## BT_2579 DUF2971 domain-containing protein, Bacteroides thetaiotaomicron [Q8A4M0]

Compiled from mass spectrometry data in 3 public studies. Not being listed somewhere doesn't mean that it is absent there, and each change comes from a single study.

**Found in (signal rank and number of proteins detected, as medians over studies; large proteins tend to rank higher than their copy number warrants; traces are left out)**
• cultured cells (Bacteroides thetaiotaomicron with Agathobacter rectalis) [no. 830 of 2000 (1 study)]
• cultured cells [no. 1000 of 1900 (2 studies, 860 to 1200)]

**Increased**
• ppGpp0 in rokA deletion vs rokA deletion alone [whole cells of Bacteroides thetaiotaomicron VPI-5482]: 1.5× (n=5)